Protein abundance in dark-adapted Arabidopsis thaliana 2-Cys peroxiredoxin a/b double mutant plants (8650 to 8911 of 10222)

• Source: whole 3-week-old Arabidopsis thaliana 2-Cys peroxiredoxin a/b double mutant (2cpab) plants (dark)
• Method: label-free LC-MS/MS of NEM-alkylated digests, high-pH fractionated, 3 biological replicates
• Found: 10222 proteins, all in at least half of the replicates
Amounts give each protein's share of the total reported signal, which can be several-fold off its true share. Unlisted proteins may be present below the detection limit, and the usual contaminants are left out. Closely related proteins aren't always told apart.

gene_name,protein_name,amount (ppm),seen_in
PME8,Probable pectinesterase 8,3.2,3/3
AT5G52370,28S ribosomal S34 protein,3.2,3/3
At1g29020,Calcium-binding EF-hand family protein,3.2,2/3
CXIP4,CAX-interacting protein 4,3.2,3/3
T32N4.14,AT4g05070 protein,3.2,3/3
UGT76E11,UDP-glycosyltransferase 76E11,3.2,3/3
POT13,Potassium transporter 13,3.2,3/3
At4g22740,AT4g22740/T12H17_130,3.2,3/3
At4g24160,1-acylglycerol-3-phosphate O-acyltransferase,3.2,3/3
NRAMP4,Metal transporter Nramp4,3.2,3/3
AL1,PHD finger protein ALFIN-LIKE 1,3.2,3/3
CDS5,"Phosphatidate cytidylyltransferase 5, chloroplastic",3.2,3/3
PSY1R,Tyrosine-sulfated glycopeptide receptor 1,3.2,3/3
At5g11910,Alpha/beta-Hydrolases superfamily protein,3.2,3/3
RER6,"Protein RETICULATA-RELATED 6, chloroplastic",3.2,3/3
PSI2,"Elongation factor G, putative (DUF668)",3.2,3/3
BRCC36A,Mov34/MPN/PAD-1 family protein,3.2,3/3
AT1G65032,COMPLEX 1 LYR-like protein,3.2,2/3
CYCL1-1,Cyclin-L1-1,3.2,3/3
UBP23,Ubiquitin carboxyl-terminal hydrolase 23,3.1,3/3
F11F8_41,At3g09570,3.1,3/3
SAC8,Phosphoinositide phosphatase SAC8,3.1,3/3
At5g28190,Transmembrane protein,3.1,3/3
MGN6.19,Nucleic acid-binding protein,3.1,3/3
BHLH3,Transcription factor bHLH3,3.1,3/3
CRK4,CDPK-related kinase 4,3.1,3/3
APC6,Anaphase-promoting complex subunit 6,3.1,2/3
At4g14342,Splicing factor 3B subunit 5/RDS3 complex subunit 10,3.1,2/3
BHLH121,Basic helix-loop-helix (BHLH) DNA-binding superfamily protein,3.1,3/3
At4g09790,Putative F-box protein At4g09790,3.1,3/3
At3g13882,Ribosomal protein L34,3.1,3/3
At3g20890,RNA-binding (RRM/RBD/RNP motifs) family protein,3.1,3/3
ERECTA,LRR receptor-like serine/threonine-protein kinase ERECTA,3.1,3/3
AT2G28310,Trimethylguanosine synthase (DUF707),3.1,3/3
OBF5,OCS-element binding factor 5,3.1,2/3
At2g37470,Histone H2B.4,3.1,3/3
FLA18,Fasciclin-like arabinogalactan protein 18,3.1,3/3
At3g57780,Nucleolar-like protein,3.1,2/3
ARID4,AT-rich interactive domain-containing protein 4,3.1,3/3
DIR15,Dirigent protein 15,3.1,3/3
LBR-2,Lipid-binding serum glycoprotein family protein,3.1,3/3
HOP3,Hsp70-Hsp90 organizing protein 3,3.1,3/3
DL4565C,AT4g17070/dl4565c,3.1,2/3
TXR1,"Protein Transporter, Pam16",3.1,3/3
At1g75190,Nucleolin-like,3.1,3/3
PMI15,Protein PLASTID MOVEMENT IMPAIRED 15,3.1,3/3
RABE1E,Ras-related protein RABE1e,3.1,3/3
WRKY20,WRKY family transcription factor family protein,3.1,3/3
MUB3.17,At5g64650,3.1,2/3
RPL27AC,Large ribosomal subunit protein uL15x,3.1,3/3
CPK7,Calcium-dependent protein kinase 7,3.1,3/3
RER5,"Protein RETICULATA-RELATED 5, chloroplastic",3.1,3/3
MUD12.7,Disease resistance protein (TIR-NBS-LRR class) family,3.1,3/3
At3g05070,At3g05070,3.1,3/3
DTX40,Protein DETOXIFICATION 40,3.1,3/3
AT3G15080,RNA exonuclease 4,3.1,2/3
AT3G15570,Non-phototropic hypocotyl-like protein,3.1,3/3
DYW1,"Pentatricopeptide repeat-containing protein DWY1, chloroplastic",3.1,3/3
HMG1,3-hydroxy-3-methylglutaryl-coenzyme A reductase 1,3.1,3/3
MJG14.7,At5g37070,3.1,3/3
At3g52390,TatD related DNase,3.1,3/3
At3g27550,RNA-binding CRS1 / YhbY (CRM) domain protein,3.1,3/3
At5g25040,Probable folate-biopterin transporter 5,3.1,3/3
PILS3,Protein PIN-LIKES 3,3.1,3/3
SYT2,Synaptotagmin-2,3,3/3
At4g11521,Putative cysteine-rich receptor-like protein kinase At4g11521,3,3/3
DL4515C,Kinase like protein,3,3/3
PYL2,Abscisic acid receptor PYL2,3,3/3
RBL18,Rhomboid-like protein 18,3,3/3
At4g04402,Histidine-containing phosphotransfer protein,3,3/3
ndhB1,"NAD(P)H-quinone oxidoreductase subunit 2 A, chloroplastic",3,3/3
At4g34220,Receptor protein kinase-like protein At4g34220,3,3/3
At2g29590,Acyl-coenzyme A thioesterase 13,3,3/3
HMGB9,High mobility group B protein 9,3,3/3
CPK23,Calcium-dependent protein kinase 23,3,3/3
At4g09890,At4g09890,3,2/3
ATXR2,Histone-lysine N-methyltransferase ATXR2,3,3/3
EMB1270,"Pentatricopeptide repeat-containing protein At3g18110, chloroplastic",3,3/3
APUM3,Pumilio homolog 3,3,3/3
HVA22C,HVA22-like protein c,3,2/3
ATSYTF,AT3g18370/MYF24_8,3,3/3
RH46,DEAD box RNA helicase family protein,3,2/3
At1g49250,DNA ligase,3,3/3
TAF10,Transcription initiation factor TFIID subunit 10,3,3/3
SYP131,Syntaxin of plants 131,3,3/3
ARPC2A,Actin-related protein 2/3 complex subunit 2A,3,3/3
At1g73240,Nucleoporin protein Ndc1-Nup protein,3,3/3
ELM1,Mitochondrial fission protein ELM1,3,3/3
KIP,Protein KINKY POLLEN,3,3/3
At4g25680,At4g25680,3,3/3
CKL9,Casein kinase 1-like protein 9,3,3/3
At1g54290,Protein translation factor SUI1 homolog 2,3,3/3
TBL5,Protein trichome birefringence-like 5,3,2/3
At5g64816,Uncharacterized protein At5g64816,3,3/3
OFUT9,O-fucosyltransferase 9,3,3/3
PAT1H2,Topoisomerase II-associated protein PAT1,3,3/3
At3g28850,Uncharacterized protein At3g28850,3,2/3
HSFA1A,Heat stress transcription factor A-1a,3,2/3
F9K21.30,ClpC-like protein,3,3/3
TUN,UDP-glycosyltransferase TURAN,3,2/3
At4g00755,F-box protein At4g00755,3,3/3
TN13,At3g04210/T6K12_17,3,3/3
THO5A,THO complex subunit 5A,3,3/3
PGPS1,"CDP-diacylglycerol--glycerol-3-phosphate 3-phosphatidyltransferase 1, chloroplastic/mitochondrial",3,2/3
NET4B,Kinase interacting (KIP1-like) family protein,3,3/3
At3g54130,Ataxin-3 homolog,3,3/3
NET1B,Protein NETWORKED 1B,3,3/3
UMP1A,At1g67250,3,3/3
IDD4,"Protein indeterminate-domain 4, chloroplastic",3,3/3
MCA23.5,AT5G47730 protein,3,3/3
At1g43760,DNAse I-like superfamily protein,3,3/3
CPSF160,Cleavage and polyadenylation specificity factor subunit 1,3,3/3
SEC61G3,Protein transport protein Sec61 subunit gamma-3,3,3/3
PUB39,U-box domain-containing protein 39,2.9,3/3
CSI3,Protein CELLULOSE SYNTHASE INTERACTIVE 3,2.9,3/3
MYH19.17,Catalytics,2.9,3/3
At5g27490,Protein YIP,2.9,3/3
At5g63020,Probable disease resistance protein At5g63020,2.9,3/3
ROPGEF11,Rop guanine nucleotide exchange factor 11,2.9,3/3
APUM23,Pumilio homolog 23,2.9,3/3
SLD1,Delta(8)-fatty-acid desaturase 1,2.9,3/3
C7A10.50,"Cytochrome P450, family 81, subfamily H, polypeptide 1",2.9,3/3
At3g16560,Probable protein phosphatase 2C 40,2.9,3/3
At2g35470,At2g35470,2.9,3/3
ENT1,Equilibrative nucleotide transporter 1,2.9,3/3
At1g19450,Sugar transporter ERD6-like 4,2.9,3/3
At5g53310,AT5g53310/K19E1_11,2.9,3/3
CAN1,Staphylococcal-like nuclease CAN1,2.9,2/3
DML2,DEMETER-like protein 2,2.9,2/3
At5g53180,Polypyrimidine tract-binding protein homolog 2,2.9,3/3
EMB2763,Ribonuclease II family protein,2.9,3/3
PII1,Protein involved in starch initiation 1,2.9,3/3
ARID1,ARID/BRIGHT AND ELM2 DNA-binding domain-containing protein,2.9,2/3
AT3G24180,Non-lysosomal glucosylceramidase,2.9,3/3
VPS26B,Vacuolar protein sorting 26B,2.9,3/3
PCMP-H67,"Pentatricopeptide repeat-containing protein At1g29710, mitochondrial",2.9,3/3
SAE1A,SUMO-activating enzyme subunit 1A,2.9,3/3
GRP3S,Glycine-rich protein 3 short isoform,2.9,2/3
At2g23090,Uncharacterized protein At2g23090,2.9,3/3
MSL2,"Mechanosensitive ion channel protein 2, chloroplastic",2.9,3/3
ETL1,Protein CHROMATIN REMODELING 19,2.9,3/3
CYP71B2,Cytochrome P450 71B2,2.9,3/3
At2g03810,18S pre-ribosomal assembly protein gar2-like protein,2.9,3/3
ERDJ3A,DnaJ protein ERDJ3A,2.9,2/3
At2g33680,Tetratricopeptide repeat (TPR)-like superfamily protein,2.9,3/3
ESV1,"Protein EARLY STARVATION 1, chloroplastic",2.9,3/3
EFR,LRR receptor-like serine/threonine-protein kinase EFR,2.9,3/3
SFC1,Mitochondrial succinate-fumarate transporter 1,2.9,3/3
ACCT1,Acetyl-CoA acetyltransferase 1,2.9,3/3
NAT3,Nucleobase-ascorbate transporter 3,2.9,3/3
LWD1,WD repeat-containing protein LWD1,2.9,3/3
GULLO3,L-gulonolactone oxidase 3,2.9,3/3
At1g67690,Probable thimet oligopeptidase,2.9,2/3
NAIP3,At1g56080,2.9,3/3
NPF8.3,Protein NRT1/ PTR FAMILY 8.3,2.9,3/3
At1g13650,At1g13650,2.8,3/3
THO3,THO complex subunit 3,2.8,3/3
TCP20,Transcription factor TCP20,2.8,3/3
FHY3,Protein FAR-RED ELONGATED HYPOCOTYL 3,2.8,3/3
At2g47370,At2g47370,2.8,3/3
At3g11230,Protein yippee-like,2.8,3/3
POX1,"Proline dehydrogenase 1, mitochondrial",2.8,3/3
GLIP5,GDSL esterase/lipase 5,2.8,3/3
ABIL2,Protein ABIL2,2.8,3/3
At2g41451,Glycosyltransferase-like At2g41451,2.8,3/3
CP2,2-oxoglutarate and iron-dependent oxygenase domain-containing protein CP2,2.8,3/3
ABCC15,Putative ABC transporter C family member 15,2.8,3/3
KP1,Kinesin-like protein 1,2.8,3/3
REF6,Lysine-specific demethylase REF6,2.8,3/3
At5g49770,Probable leucine-rich repeat receptor-like protein kinase At5g49770,2.8,3/3
TMN6,Transmembrane 9 superfamily member 6,2.8,3/3
At1g26690,Transmembrane emp24 domain-containing protein p24delta9,2.8,3/3
OGG1,N-glycosylase/DNA lyase OGG1,2.8,3/3
KCS3,3-ketoacyl-CoA synthase,2.8,3/3
PSF2,DNA replication complex GINS protein PSF2,2.8,2/3
UBP8,Ubiquitin carboxyl-terminal hydrolase 8,2.8,3/3
SD11,G-type lectin S-receptor-like serine/threonine-protein kinase SD1-1,2.8,3/3
TIM9,Mitochondrial import inner membrane translocase subunit TIM9,2.8,2/3
PP2AB1,Serine/threonine protein phosphatase 2A 55 kDa regulatory subunit B alpha isoform,2.8,3/3
PER69,Peroxidase 69,2.8,3/3
At3g27200,At3g27200,2.8,3/3
GPL1,GLABROUS1 enhancer-binding protein-like 1,2.8,3/3
NYC1,NAD(P)-binding Rossmann-fold superfamily protein,2.8,3/3
SIP1-1,Aquaporin SIP1-1,2.8,3/3
At3g13670,Casein kinase-like protein,2.8,3/3
At1g72480,Lung seven transmembrane receptor family protein,2.8,3/3
MQL5.17,At5g47310,2.8,3/3
AT4G02220,Putative zinc finger protein,2.8,3/3
WAK3,Wall-associated receptor kinase 3,2.8,2/3
At5g14105,At5g14105,2.8,3/3
B1L,Protein BYPASS1-LIKE,2.8,3/3
PIF5,Transcription factor PIF5,2.8,3/3
MKD1,non-specific serine/threonine protein kinase,2.8,3/3
MSRB9,Peptide methionine sulfoxide reductase B9,2.8,3/3
FH14,Formin-like protein 14,2.8,3/3
ALG11,"GDP-Man:Man(3)GlcNAc(2)-PP-Dol alpha-1,2-mannosyltransferase",2.8,3/3
At4g27220,NB-ARC domain-containing disease resistance protein,2.8,3/3
TRB3,Telomere repeat-binding factor 3,2.8,3/3
CBSDUF2,DUF21 domain-containing protein At4g14230,2.8,3/3
MYBD,At1g70000,2.8,2/3
TMM,Protein TOO MANY MOUTHS,2.8,2/3
At3g09100,mRNA guanylyltransferase,2.8,3/3
GH3.6,Indole-3-acetic acid-amido synthetase GH3.6,2.8,3/3
MAG2-interacting,Vesicle docking protein,2.8,3/3
WRKY40,Probable WRKY transcription factor 40,2.8,2/3
APO1,APO RNA-binding protein (DUF794),2.8,3/3
CML24,Calcium-binding protein CML24,2.8,2/3
CPK27,Calcium-dependent protein kinase 27,2.8,3/3
At1g51900,Regulator of Vps4 activity in the MVB pathway protein,2.7,3/3
MTM2,Phosphatidylinositol-3-phosphatase myotubularin-2,2.7,3/3
NTH2,"Endonuclease III homolog 2, chloroplastic",2.7,3/3
BPC6,GAGA-binding transcriptional activator,2.7,3/3
At5g48970,Mitochondrial thiamine diphosphate carrier 2,2.7,3/3
At1g05205,At1g05205,2.7,2/3
UBC16,Probable ubiquitin-conjugating enzyme E2 16,2.7,3/3
At1g53400,F12M16.29,2.7,3/3
CPK22,Calcium-dependent kinase-like protein,2.7,3/3
AT1G28410,Myosin heavy chain-like protein,2.7,2/3
KIN14M,Kinesin-like protein KIN-14M,2.7,3/3
UGE5,UDP-glucose 4-epimerase 5,2.7,3/3
MNJ8.10,Serine/threonine-protein kinase RIO1,2.7,3/3
At4g03410,Peroxisomal membrane 22 kDa (Mpv17/PMP22) family protein,2.7,3/3
At3g60910,S-adenosyl-L-methionine-dependent methyltransferases superfamily protein,2.7,3/3
RH43,Putative DEAD-box ATP-dependent RNA helicase 43,2.7,3/3
VIII-2,Myosin-2,2.7,3/3
MLS,Malate synthase,2.7,3/3
UGT89A2,UDP-glycosyltransferase 89A2,2.7,3/3
TMN9,Transmembrane 9 superfamily member 9,2.7,3/3
PHO1-H8,Phosphate transporter PHO1 homolog 8,2.7,3/3
MGD8.14,COMPLEX 1 LYR-like protein,2.7,3/3
At5g11840,At5g11840,2.7,3/3
WNK6,With no lysine (K) kinase 6,2.7,3/3
RBL,Protein RBL,2.7,3/3
At1g02270,Calcium-binding endonuclease/exonuclease/phosphatase family,2.7,3/3
MHK7.6,At5g40830,2.7,3/3
At4g35140,Transducin/WD40 repeat-like superfamily protein,2.7,3/3
PAD4,Lipase-like PAD4,2.7,3/3
MCM23.1,MIF4G domain-containing protein / MA3 domain-containing protein,2.7,3/3
MYH19.180,At5g40020,2.7,3/3
TGA6,TGACG motif-binding factor 6,2.7,3/3
VHA-B3,V-type proton ATPase subunit B3,2.7,3/3
At1g31940,At1g31940/F5M6.6,2.7,3/3
BIG1,Brefeldin A-inhibited guanine nucleotide-exchange protein 1,2.7,3/3
At5g47160,YDG domain-containing protein At5g47160,2.7,3/3
At2g26600,"glucan endo-1,3-beta-D-glucosidase",2.7,3/3
At4g31860,Probable protein phosphatase 2C 60,2.7,3/3
AT2G31820,Ankyrin repeat family protein,2.7,2/3
At1g62970,Chaperone DnaJ-domain superfamily protein,2.7,3/3
POT12,Putative potassium transporter 12,2.7,2/3
RGXT2,"UDP-D-xylose:L-fucose alpha-1,3-D-xylosyltransferase",2.7,2/3
SEN1,Rhodanese/Cell cycle control phosphatase superfamily protein,2.7,3/3
ALA11,Probable phospholipid-transporting ATPase 11,2.7,3/3
At4g20820,Berberine bridge enzyme-like 18,2.7,3/3
KCS9,3-ketoacyl-CoA synthase 9,2.7,3/3
ICR4,Interactor of constitutive active ROPs 4,2.7,2/3
AT5G41761,LEM domain-containing protein,2.7,3/3
CDKE-1,Cyclin-dependent kinase E-1,2.7,3/3
At1g54310,S-adenosyl-L-methionine-dependent methyltransferases superfamily protein,2.7,3/3
At2g07629,ATP-binding protein,2.7,2/3
CKA1,Casein kinase II subunit alpha-1,2.7,3/3
MSH1,"DNA mismatch repair protein MSH1, mitochondrial",2.7,3/3
At1g11410,Receptor-like serine/threonine-protein kinase,2.7,3/3